## Proteome of Eubacterium limosum ATCC 8486 grown anaerobically on gamma-butyrobetaine (1 to 255 of 1276)

Eubacterium limosum is an acetogenic bacterium of the human gut that can grow by stripping methyl groups from quaternary amines. Here whole cells were grown anaerobically in a defined medium with gamma-butyrobetaine as the growth substrate and harvested in mid-log phase. The bacterium demethylates gamma-butyrobetaine to 4-dimethylaminobutyrate. A cobalamin-dependent methyltransferase passes the methyl group through a corrinoid protein onto tetrahydrofolate, which feeds the Wood–Ljungdahl pathway of acetogenesis. This route does not release trimethylamine, a precursor of the proatherogenic trimethylamine N-oxide.

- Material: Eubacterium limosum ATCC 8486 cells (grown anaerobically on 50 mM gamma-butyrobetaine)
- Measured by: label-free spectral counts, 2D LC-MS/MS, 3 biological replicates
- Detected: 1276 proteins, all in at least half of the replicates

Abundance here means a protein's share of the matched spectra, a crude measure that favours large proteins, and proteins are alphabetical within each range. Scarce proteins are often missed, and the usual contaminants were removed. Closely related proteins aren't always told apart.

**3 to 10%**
{"gene": "B2M23_08270", "description": "Cysteine synthase"}

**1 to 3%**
{"gene": "acsB", "name": "CO-methylating acetyl-CoA synthase"}
{"gene": "acsC", "name": "Acetyl-CoA decarbonylase/synthase complex subunit gamma"}
{"gene": "acsD", "name": "Acetyl-CoA decarbonylase/synthase complex subunit delta"}
{"gene": "acsE", "name": "Carbon monoxide dehydrogenase"}
{"gene": "B2M23_01175", "name": "Electron transfer flavoprotein small subunit"}
{"gene": "B2M23_01180", "name": "Acyl-CoA dehydrogenase"}
{"gene": "B2M23_02255", "name": "Trimethylamine methyltransferase"}
{"gene": "fhs", "name": "Formate--tetrahydrofolate ligase"}
{"gene": "groEL", "name": "Chaperonin GroEL"}
{"gene": "tuf", "name": "Elongation factor Tu"}

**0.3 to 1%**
{"symbol": "A0A6N3ECA4", "protein name": "PTS-dependent dihydroxyacetone kinase, dihydroxyacetone-binding subunit DhaK"}
{"symbol": "atpB", "protein name": "V-type ATP synthase beta chain"}
{"symbol": "B2M23_01170", "protein name": "Electron transfer flavoprotein subunit alpha"}
{"symbol": "B2M23_01185", "protein name": "3-hydroxybutyryl-CoA dehydrogenase"}
{"symbol": "B2M23_01190", "protein name": "short-chain-enoyl-CoA hydratase"}
{"symbol": "B2M23_01195", "protein name": "Acetyl-CoA acetyltransferase"}
{"symbol": "B2M23_04860", "protein name": "5,10-methylenetetrahydrofolate reductase"}
{"symbol": "B2M23_04865", "protein name": "Methylenetetrahydrofolate reductase"}
{"symbol": "B2M23_08260", "protein name": "cysteine-S-conjugate beta-lyase"}
{"symbol": "B2M23_10700", "protein name": "Uncharacterized protein"}
{"symbol": "B2M23_11930", "protein name": "NADH dehydrogenase"}
{"symbol": "B2M23_11935", "protein name": "Ferredoxin"}
{"symbol": "B2M23_12520", "protein name": "Lipoprotein"}
{"symbol": "B2M23_15665", "protein name": "Pyruvate, phosphate dikinase"}
{"symbol": "B2M23_16025", "protein name": "Aldehyde ferredoxin oxidoreductase"}
{"symbol": "B2M23_17045", "protein name": "Indolepyruvate oxidoreductase subunit IorA"}
{"symbol": "B2M23_20590", "protein name": "Butyryl-CoA:acetate CoA-transferase"}
{"symbol": "cooS", "protein name": "Carbon monoxide dehydrogenase"}
{"symbol": "ELLFYP34_02698", "protein name": "Formate dehydrogenase"}
{"symbol": "fusA", "protein name": "Elongation factor G"}
{"symbol": "glpK", "protein name": "Glycerol kinase"}
{"symbol": "lpd", "protein name": "Dihydrolipoyl dehydrogenase"}
{"symbol": "mtqA", "protein name": "Methylcorrinoid:tetrahydrofolate methyltransferase"}
{"symbol": "mtqC", "protein name": "Quaternary-amine-specific corrinoid protein"}
{"symbol": "nifJ", "protein name": "Pyruvate:ferredoxin oxidoreductase"}
{"symbol": "ntpA", "protein name": "V-type ATP synthase alpha chain"}
{"symbol": "pduC", "protein name": "Propanediol dehydratase"}
{"symbol": "PTZ04_04135", "protein name": "PLP-dependent aspartate aminotransferase family protein"}
{"symbol": "PTZ04_05920", "protein name": "NAD(P)-binding protein"}
{"symbol": "rplL", "protein name": "Large ribosomal subunit protein bL12"}
{"symbol": "trxB_5", "protein name": "Thioredoxin reductase"}
{"symbol": "tusA_2", "protein name": "Sulfurtransferase TusA"}

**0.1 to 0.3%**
{"gene": "A0AAC9W2N7", "description": "NADH dehydrogenase"}
{"gene": "acdA_1", "description": "Acyl-CoA dehydrogenase"}
{"gene": "ackA", "description": "Acetate kinase"}
{"gene": "alaS", "description": "Alanine--tRNA ligase"}
{"gene": "araB", "description": "Ribulokinase"}
{"gene": "argG", "description": "Argininosuccinate synthase"}
{"gene": "asd", "description": "Aspartate-semialdehyde dehydrogenase"}
{"gene": "atpA", "description": "V-type ATP synthase alpha chain"}
{"gene": "B2M23_00265", "description": "DUF1015 domain-containing protein"}
{"gene": "B2M23_00270", "description": "D-3-phosphoglycerate dehydrogenase"}
{"gene": "B2M23_00375", "description": "Rubrerythrin family protein"}
{"gene": "B2M23_00475", "description": "Lysophospholipase"}
{"gene": "B2M23_00660", "description": "Uncharacterized protein"}
{"gene": "B2M23_01280", "description": "Pyridine nucleotide-disulfide oxidoreductase"}
{"gene": "B2M23_01605", "description": "Phasin family protein"}
{"gene": "B2M23_01770", "description": "Solute-binding protein family 5 domain-containing protein"}
{"gene": "B2M23_01860", "description": "FAD/NAD(P)-binding oxidoreductase"}
{"gene": "B2M23_02600", "description": "Peptide ABC transporter substrate-binding protein"}
{"gene": "B2M23_02880", "description": "ABC transporter substrate-binding protein"}
{"gene": "B2M23_03850", "description": "Cysteine synthase"}
{"gene": "B2M23_03855", "description": "O-acetylhomoserine aminocarboxypropyltransferase"}
{"gene": "B2M23_03885", "description": "CRISPR-associated protein Csh1"}
{"gene": "B2M23_03890", "description": "CRISPR-associated protein"}
{"gene": "B2M23_03955", "description": "Peptidase S1"}
{"gene": "B2M23_05110", "description": "GMP synthase (glutamine-hydrolyzing)"}
{"gene": "B2M23_05585", "description": "Phosphomethylpyrimidine synthase"}
{"gene": "B2M23_05590", "description": "Phosphomethylpyrimidine synthase"}
{"gene": "B2M23_05605", "description": "Phosphoenolpyruvate hydrolase family protein"}
{"gene": "B2M23_05635", "description": "Glutamine synthetase III"}
{"gene": "B2M23_05680", "description": "Rubrerythrin family protein"}
{"gene": "B2M23_05955", "description": "UDP-glucose 6-dehydrogenase"}
{"gene": "B2M23_05965", "description": "Phosphoglucomutase"}
{"gene": "B2M23_06035", "description": "Transketolase"}
{"gene": "B2M23_06115", "description": "histidine kinase"}
{"gene": "B2M23_07205", "description": "Aconitate hydratase"}
{"gene": "B2M23_07230", "description": "dTDP-glucose 4,6-dehydratase"}
{"gene": "B2M23_07270", "description": "MurNAc-LAA domain-containing protein"}
{"gene": "B2M23_07330", "description": "Glutamine ABC transporter substrate-binding protein"}
{"gene": "B2M23_07400", "description": "Rubrerythrin family protein"}
{"gene": "B2M23_08255", "description": "inorganic diphosphatase"}
{"gene": "B2M23_08375", "description": "Ferredoxin"}
{"gene": "B2M23_08405", "description": "Carbon monoxide dehydrogenase"}
{"gene": "B2M23_08665", "description": "Protein-tyrosine-phosphatase"}
{"gene": "B2M23_08740", "description": "ABC transporter substrate-binding protein"}
{"gene": "B2M23_09570", "description": "Phosphate propanoyltransferase"}
{"gene": "B2M23_09815", "description": "Fructose-bisphosphate aldolase"}
{"gene": "B2M23_10075", "description": "Dihydroxyacetone kinase"}
{"gene": "B2M23_10215", "description": "Peptidase M16"}
{"gene": "B2M23_10575", "description": "G5 domain-containing protein"}
{"gene": "B2M23_10605", "description": "Toxic anion resistance protein"}
{"gene": "B2M23_10835", "description": "Dihydrodipicolinate reductase"}
{"gene": "B2M23_11055", "description": "Uncharacterized protein"}
{"gene": "B2M23_11425", "description": "GGGtGRT protein"}
{"gene": "B2M23_11430", "description": "NifU homolog involved in Fe-S cluster formation"}
{"gene": "B2M23_11515", "description": "Phenylacetate-coenzyme A ligase"}
{"gene": "B2M23_11735", "description": "YtxH domain-containing protein"}
{"gene": "B2M23_11885", "description": "YhaN AAA domain-containing protein"}
{"gene": "B2M23_11915", "description": "NADH-quinone oxidoreductase subunit E"}
{"gene": "B2M23_11925", "description": "Ferredoxin"}
{"gene": "B2M23_12390", "description": "Uncharacterized protein"}
{"gene": "B2M23_12510", "description": "ABC transporter"}
{"gene": "B2M23_12555", "description": "Glutamate decarboxylase"}
{"gene": "B2M23_12815", "description": "Glutamate dehydrogenase"}
{"gene": "B2M23_13030", "description": "Peptidoglycan DD-metalloendopeptidase family protein"}
{"gene": "B2M23_13550", "description": "Phosphoribosylformylglycinamidine synthase"}
{"gene": "B2M23_13675", "description": "ABC transporter substrate-binding protein"}
{"gene": "B2M23_13750", "description": "Peptidase S8/S53 domain-containing protein"}
{"gene": "B2M23_13865", "description": "Transglutaminase-like domain-containing protein"}
{"gene": "B2M23_13940", "description": "Aspartokinase"}
{"gene": "B2M23_13985", "description": "Pyridine nucleotide-disulfide oxidoreductase"}
{"gene": "B2M23_13990", "description": "FAD/NAD(P)-binding oxidoreductase"}
{"gene": "B2M23_14070", "description": "Pyruvate kinase"}
{"gene": "B2M23_14790", "description": "Acyl-CoA dehydrogenase"}
{"gene": "B2M23_14810", "description": "Isocitrate dehydrogenase"}
{"gene": "B2M23_15185", "description": "Acyl carrier protein"}
{"gene": "B2M23_15610", "description": "Aminotransferase class I/II-fold pyridoxal phosphate-dependent enzyme"}
{"gene": "B2M23_15630", "description": "Amino acid ABC transporter substrate-binding protein"}
{"gene": "B2M23_15980", "description": "DNA polymerase III subunit delta"}
{"gene": "B2M23_16020", "description": "4Fe-4S ferredoxin"}
{"gene": "B2M23_16040", "description": "NADH dehydrogenase"}
{"gene": "B2M23_16850", "description": "Methanol--corrinoid methyltransferase"}
{"gene": "B2M23_17540", "description": "Basic amino acid ABC transporter substrate-binding protein"}
{"gene": "B2M23_17645", "description": "MFS transporter"}
{"gene": "B2M23_17650", "description": "Permease"}
{"gene": "B2M23_17655", "description": "V-type ATP synthase subunit E family protein"}
{"gene": "B2M23_17740", "description": "Nucleoside hydrolase"}
{"gene": "B2M23_18130", "description": "Peptidoglycan DD-metalloendopeptidase family protein"}
{"gene": "B2M23_18715", "description": "G5 domain-containing protein"}
{"gene": "B2M23_18870", "description": "Selenate reductase subunit YgfK"}
{"gene": "B2M23_18880", "description": "Selenium-dependent xanthine dehydrogenase"}
{"gene": "B2M23_19525", "description": "Nickel ABC transporter, nickel/metallophore periplasmic binding protein"}
{"gene": "B2M23_19735", "description": "XRE family transcriptional regulator"}
{"gene": "B2M23_19825", "description": "Ubiquinone biosynthesis protein COQ7"}
{"gene": "B2M23_19830", "description": "Type 1 encapsulin shell protein"}
{"gene": "B2M23_20060", "description": "Uncharacterized protein"}
{"gene": "B2M23_20315", "description": "Foldase"}
{"gene": "carB", "description": "Carbamoyl phosphate synthase large chain"}
{"gene": "clpB", "description": "Chaperone protein ClpB"}
{"gene": "ddl", "description": "D-alanine--D-alanine ligase"}
{"gene": "dhaK_3", "description": "phosphoenolpyruvate--glycerone phosphotransferase"}
{"gene": "dnaK", "description": "Chaperone protein DnaK"}
{"gene": "eno", "description": "Enolase"}
{"gene": "fba_1", "description": "Fructose-bisphosphate aldolase"}
{"gene": "fbp", "description": "Fructose-1,6-bisphosphatase class 3"}
{"gene": "fchA", "description": "Methenyltetrahydrofolate cyclohydrolase"}
{"gene": "folD", "description": "Bifunctional protein FolD"}
{"gene": "ftsH", "description": "ATP-dependent zinc metalloprotease FtsH"}
{"gene": "ftsZ", "description": "Cell division protein FtsZ"}
{"gene": "fusA_2", "description": "Elongation factor G"}
{"gene": "gap", "description": "Glyceraldehyde-3-phosphate dehydrogenase"}
{"gene": "gcvH_1", "description": "Glycine cleavage system H protein"}
{"gene": "glgC", "description": "Glucose-1-phosphate adenylyltransferase"}
{"gene": "glgD", "description": "Glycogen biosynthesis protein GlgD"}
{"gene": "glpK_4", "description": "Glycerol kinase"}
{"gene": "glyA", "description": "Serine hydroxymethyltransferase"}
{"gene": "glyQS", "description": "Glycine--tRNA ligase"}
{"gene": "hemC", "description": "Porphobilinogen deaminase"}
{"gene": "ileS", "description": "Isoleucine--tRNA ligase"}
{"gene": "ilvC", "description": "Ketol-acid reductoisomerase (NADP(+))"}
{"gene": "infB", "description": "Translation initiation factor IF-2"}
{"gene": "ispH", "description": "4-hydroxy-3-methylbut-2-enyl diphosphate reductase"}
{"gene": "leuS", "description": "Leucine--tRNA ligase"}
{"gene": "metAA", "description": "Homoserine O-acetyltransferase"}
{"gene": "metK", "description": "S-adenosylmethionine synthase"}
{"gene": "mtpB", "description": "Proline betaine:corrinoid methyltransferase"}
{"gene": "pduB", "description": "Microcompartment protein PduB"}
{"gene": "pduE", "description": "Diol dehydratase small subunit"}
{"gene": "pdxS", "description": "Pyridoxal 5'-phosphate synthase subunit PdxS"}
{"gene": "pfkA", "description": "ATP-dependent 6-phosphofructokinase"}
{"gene": "pgi", "description": "Glucose-6-phosphate isomerase"}
{"gene": "pgk", "description": "Phosphoglycerate kinase"}
{"gene": "pheT", "description": "Phenylalanine--tRNA ligase beta subunit"}
{"gene": "pnp", "description": "Polyribonucleotide nucleotidyltransferase"}
{"gene": "ptsP", "description": "Phosphoenolpyruvate-protein phosphotransferase"}
{"gene": "PTZ04_00180", "description": "Sn-glycerol-1-phosphate dehydrogenase"}
{"gene": "PTZ04_02900", "description": "Corrinoid protein"}
{"gene": "PTZ04_04165", "description": "ABC transporter substrate-binding protein"}
{"gene": "PTZ04_04905", "description": "Glycerol dehydrogenase"}
{"gene": "PTZ04_06920", "description": "NAD(P)-dependent oxidoreductase"}
{"gene": "PTZ04_08235", "description": "V-type ATPase subunit"}
{"gene": "PTZ04_09190", "description": "Iron ABC transporter substrate-binding protein"}
{"gene": "PTZ04_09890", "description": "Amino acid ABC transporter substrate-binding protein"}
{"gene": "PTZ04_14255", "description": "Pyruvate carboxylase"}
{"gene": "PTZ04_17040", "description": "Aldehyde dehydrogenase EutE"}
{"gene": "PTZ04_17200", "description": "Transketolase"}
{"gene": "PTZ04_20090", "description": "Peptidoglycan DD-metalloendopeptidase family protein"}
{"gene": "purH", "description": "Bifunctional purine biosynthesis protein PurH"}
{"gene": "pyrE", "description": "Orotate phosphoribosyltransferase"}
{"gene": "pyrG", "description": "CTP synthase"}
{"gene": "ramQ", "description": "Corrinoid activation enzyme RamQ"}
{"gene": "rplJ", "description": "Large ribosomal subunit protein uL10"}
{"gene": "rpoA", "description": "DNA-directed RNA polymerase subunit alpha"}
{"gene": "rpoB", "description": "DNA-directed RNA polymerase subunit beta"}
{"gene": "rpoC", "description": "DNA-directed RNA polymerase subunit beta'"}
{"gene": "rpsC", "description": "Small ribosomal subunit protein uS3"}
{"gene": "rpsD", "description": "Small ribosomal subunit protein uS4"}
{"gene": "secA", "description": "Protein translocase subunit SecA"}
{"gene": "serC", "description": "Phosphoserine aminotransferase"}
{"gene": "thrZ", "description": "Threonine--tRNA ligase"}
{"gene": "tig", "description": "Trigger factor"}
{"gene": "trxB_3", "description": "Thioredoxin reductase"}
{"gene": "tsf", "description": "Elongation factor Ts"}
{"gene": "tyrS", "description": "Tyrosine--tRNA ligase"}
{"gene": "valS", "description": "Valine--tRNA ligase"}
{"gene": "xylB_5", "description": "Xylulose kinase"}

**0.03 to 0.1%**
{"gene name": "argB", "protein": "Acetylglutamate kinase"}
{"gene name": "B2M23_00220", "protein": "Peptidoglycan DD-metalloendopeptidase family protein"}
{"gene name": "B2M23_00395", "protein": "LemA family protein"}
{"gene name": "B2M23_04100", "protein": "G5 domain-containing protein"}
{"gene name": "B2M23_07325", "protein": "Uncharacterized protein"}
{"gene name": "B2M23_07500", "protein": "HU family DNA-binding protein"}
{"gene name": "B2M23_07600", "protein": "Acyl-CoA dehydrogenase"}
{"gene name": "B2M23_07650", "protein": "Pyridine nucleotide-disulfide oxidoreductase"}
{"gene name": "B2M23_07925", "protein": "Uncharacterized protein"}
{"gene name": "B2M23_09055", "protein": "fructose-bisphosphate aldolase"}
{"gene name": "B2M23_09145", "protein": "VWA domain-containing protein"}
{"gene name": "B2M23_11610", "protein": "Preprotein translocase subunit SecA"}
{"gene name": "B2M23_11780", "protein": "Anti-sigma factor antagonist"}
{"gene name": "B2M23_12640", "protein": "Uncharacterized protein"}
{"gene name": "B2M23_13210", "protein": "Dihydrolipoamide acetyltransferase component of pyruvate dehydrogenase complex"}
{"gene name": "B2M23_15170", "protein": "Alcohol dehydrogenase"}
{"gene name": "B2M23_16045", "protein": "Ferredoxin"}
{"gene name": "B2M23_17050", "protein": "Indolepyruvate oxidoreductase subunit beta"}
{"gene name": "B2M23_17070", "protein": "Vitamin B12-dependent ribonucleotide reductase"}
{"gene name": "B2M23_17640", "protein": "V/A-type H+-transporting ATPase subunit G/H"}
{"gene name": "B2M23_17935", "protein": "Citrate synthase"}
{"gene name": "B2M23_18585", "protein": "Pyridoxamine 5'-phosphate oxidase"}
{"gene name": "B2M23_19795", "protein": "M18 family aminopeptidase"}
{"gene name": "clpY", "protein": "ATP-dependent protease ATPase subunit ClpY"}
{"gene name": "cobM", "protein": "Precorrin-4 C(11)-methyltransferase"}
{"gene name": "dapA_3", "protein": "4-hydroxy-tetrahydrodipicolinate synthase"}
{"gene name": "dhaL_3", "protein": "phosphoenolpyruvate--glycerone phosphotransferase"}
{"gene name": "ELLFYP34_00115", "protein": "Nitroreductase family protein"}
{"gene name": "ELLFYP34_02580", "protein": "UPF0297 protein ELLFYP34_02580"}
{"gene name": "galU", "protein": "UTP--glucose-1-phosphate uridylyltransferase"}
{"gene name": "gatA", "protein": "Glutamyl-tRNA(Gln) amidotransferase subunit A"}
{"gene name": "gshAB", "protein": "Glutathione biosynthesis bifunctional protein GshAB"}
{"gene name": "hisS", "protein": "Histidine--tRNA ligase"}
{"gene name": "hppA1", "protein": "Putative K(+)-stimulated pyrophosphate-energized sodium pump"}
{"gene name": "pduD", "protein": "Propanediol dehydratase"}
{"gene name": "ppk", "protein": "Polyphosphate kinase"}
{"gene name": "proS", "protein": "Proline--tRNA ligase"}
{"gene name": "PTZ04_11745", "protein": "GntR family transcriptional regulator"}
{"gene name": "PTZ04_15800", "protein": "IMP dehydrogenase"}
{"gene name": "PTZ04_17030", "protein": "DUF7973 domain-containing protein"}
{"gene name": "purC", "protein": "Phosphoribosylaminoimidazole-succinocarboxamide synthase"}
{"gene name": "rfbA", "protein": "Glucose-1-phosphate thymidylyltransferase"}
{"gene name": "rnfC", "protein": "Ion-translocating oxidoreductase complex subunit C"}
{"gene name": "rplB", "protein": "Large ribosomal subunit protein uL2"}
{"gene name": "rpsE", "protein": "Small ribosomal subunit protein uS5"}
{"gene name": "rpsH", "protein": "Small ribosomal subunit protein uS8"}
{"gene name": "rpsQ", "protein": "Small ribosomal subunit protein uS17"}

The Wood–Ljungdahl pathway is prominent near the top of the list: the acetyl-CoA synthase/CO dehydrogenase complex (AcsB, AcsC, AcsD, AcsE, CooS) and formate–tetrahydrofolate ligase, with methylenetetrahydrofolate reductase also present. The quaternary-amine corrinoid protein MtqC, the methylcorrinoid:tetrahydrofolate methyltransferase MtqA and a trimethylamine methyltransferase-superfamily protein rank high, consistent with a methyl-transfer route from the substrate into the folate pathway. The electron-transfer flavoprotein, acyl-CoA dehydrogenase, 3-hydroxybutyryl-CoA dehydrogenase, enoyl-CoA hydratase and acetyl-CoA acetyltransferase are also abundant; together they form the butyryl-CoA route that lets this organism make butyrate as well as acetate. Values are emPAI estimates of each protein's molar share of the identified proteins, not absolute amounts.